## Pyruvate decarboxylase isozyme 1 (PDC1) in Saccharomyces cerevisiae

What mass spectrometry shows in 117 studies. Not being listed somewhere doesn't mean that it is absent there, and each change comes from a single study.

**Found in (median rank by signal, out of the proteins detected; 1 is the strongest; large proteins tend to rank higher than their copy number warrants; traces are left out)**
• cultured cells  #5 of 2800 (95 studies, middle half 3 to 12)
• colonies  #8 of 2500 (1 study)
• meiotic cells  #14 of 2600 (1 study)
• yeast bread (Triticum aestivum with Saccharomyces cerevisiae)  #40 of 1400 (1 study)

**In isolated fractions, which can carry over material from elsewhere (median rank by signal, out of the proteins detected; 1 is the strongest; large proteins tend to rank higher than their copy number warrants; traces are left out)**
• cultured cells, cytosol  #2 of 2600 (1 study)
• cultured cells, soluble fraction  #2 of 2200 (4 studies, 1 to 3)
• cultured cells, 6,000 g pellet  #4 of 4000 (1 study)
• cultured cells, 3,000 g pellet  #5 of 3900 (1 study)
• cultured cells, 1,000 g pellet  #5 of 3900 (1 study)
• cultured cells, 12,000 g pellet  #5 of 3600 (1 study)
• cultured cells, monosome fraction F1  #5 of 1000 (1 study)
• cultured cells, insoluble fraction  #9 of 3000 (2 studies, 6 to 12)
• cultured cells, 24,000 g pellet  #10 of 3400 (1 study)
• cultured cells, polysome fraction F2 (disomes)  #10 of 920 (1 study)
• cultured cells, vacuoles  #16 of 1600 (4 studies, 9 to 34)
• cultured cells, chromatin  #28 of 4300 (2 studies, 14 to 41)
• cultured cells, ribosomes  #24 of 1900 (1 study)
• cultured cells, nucleus  #39 of 3400 (2 studies, 12 to 66)
• cultured cells, polysome fraction F3  #23 of 840 (1 study)
• cultured cells, polysome fraction F4  #26 of 810 (1 study)
• cultured cells, heavy polysome fraction F5  #30 of 680 (1 study)
• cultured cells, pellet fraction (high molecular weight complexes)  #53 of 830 (1 study)
• cultured cells, 78,000 g pellet  #110 of 2800 (1 study)
• cultured cells, vacuolar membrane  #120 of 2600 (1 study)
• cultured cells, mitochondria  #180 of 2900 (4 studies, 63 to 330)
• cultured cells, size-exclusion fraction 5 (high molecular weight)  #180 of 610 (1 study)

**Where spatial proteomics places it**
• cytosol  yeast cells

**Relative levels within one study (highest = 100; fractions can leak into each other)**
• fractions of cultured cells: whole 100, carbonate-washed membranes 11, crude membranes 9, ER membranes, Rtn1 immunoisolation 7
• fractions of cultured cells: 100 kDa filter retentate 100, 50 kDa filter retentate 37, 30 kDa filter retentate 3
• fractions of cultured cells: cytosol 100, 3,000 g pellet 31, 1,000 g pellet 28, 12,000 g pellet 24, down to 78,000 g pellet 8

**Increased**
• nitrogen limitation (C/N 30) vs carbon limitation, in Saccharomyces cerevisiae chemostat cultures at dilution rate 0.2 per hour: 3.2-fold (n=2)
• nitrogen limitation (C/N 50) vs carbon limitation, in Saccharomyces cerevisiae chemostat cultures at dilution rate 0.2 per hour: 5.5-fold (n=2)
• nitrogen limitation (C/N 115) vs carbon limitation, in Saccharomyces cerevisiae chemostat cultures at dilution rate 0.2 per hour: 6-fold (n=2)
• NatB catalytic subunit (naa20) knockout vs wild type, both in synthetic complete medium at 30 °C, in BY4741 yeast cells: 1.8-fold (n=4)
• 42 °C for 60 min vs 25 °C, Hsf1-depleted Msn2/4-deleted cells, in Saccharomyces cerevisiae cells: 1.8-fold (n=3)
• Hsf1 depletion with Msn2/Msn4 deletion vs wild type, at 37 °C for 60 min, in Saccharomyces cerevisiae cells: 1.7-fold (n=3)
• 42 °C for 30 min vs 25 °C, Hsf1-depleted Msn2/4-deleted cells, in Saccharomyces cerevisiae anchor-away strain cells: 1.6-fold (n=3)
• 37 °C vs 23 °C in wild type, in mitochondria isolated from Saccharomyces cerevisiae YPH499 cells: 1.7-fold (n=4)

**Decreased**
• ethanol vs glucose as carbon source, wild type, in Saccharomyces cerevisiae cells: 2-fold (n=4)

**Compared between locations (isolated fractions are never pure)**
• pellet vs supernatant fraction, unstressed, in high-speed sedimentation fractions of cross-linked lysate of Saccharomyces cerevisiae cells expressing Myc-tagged Tpk3: 7.4-fold lower (n=3)
• Elo3-isolated ER membranes vs whole cell lysate, in Saccharomyces cerevisiae cells expressing Elo3 bait grown in SCD complete medium: 9.4-fold lower (n=3)
• Rtn1-isolated ER membranes vs whole cell lysate, in Saccharomyces cerevisiae cells expressing Rtn1 bait grown in SCD complete medium: 8.5-fold lower (n=3)

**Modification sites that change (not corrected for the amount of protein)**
• S188 phosphorylation (P06169): nitrogen starvation vs exponential growth, wild type, in Saccharomyces cerevisiae wild-type cells grown in synthetic dextrose complete medium: 1.5-fold higher (n=6)
• S526 phosphorylation (P06169): 8 days of starvation vs exponential growth, both untreated, in Saccharomyces cerevisiae cells grown in SD medium: quantified only in day 8 untreated (n=3)
• S526 phosphorylation (P06169): heat shock vs exponential growth, both untreated, in Saccharomyces cerevisiae cells grown in SD medium: quantified only in heat shock untreated (n=3)
• S531 phosphorylation (P06169): starvation vs exponential growth, in Saccharomyces cerevisiae BY4741 cells: 4.2-fold higher (n=2)
• T353 phosphorylation (P06169): 8 days of starvation vs exponential growth, both untreated, in Saccharomyces cerevisiae cells grown in SD medium: 18-fold higher (n=3)
• T353 phosphorylation (P06169): heat shock vs exponential growth, both untreated, in Saccharomyces cerevisiae cells grown in SD medium: 4.9-fold higher (n=3)
• T353 phosphorylation (P06169): starvation vs exponential growth, in Saccharomyces cerevisiae BY4741 cells: 4.5-fold lower (n=2)
• T514 phosphorylation (P06169): 8 days of starvation vs exponential growth, both untreated, in Saccharomyces cerevisiae cells grown in SD medium: quantified only in day 8 untreated (n=3)
• T522 phosphorylation (P06169): 8 days of starvation vs exponential growth, both untreated, in Saccharomyces cerevisiae cells grown in SD medium: quantified only in day 8 untreated (n=3)
• T522 phosphorylation (P06169): heat shock vs exponential growth, both untreated, in Saccharomyces cerevisiae cells grown in SD medium: quantified only in heat shock untreated (n=3)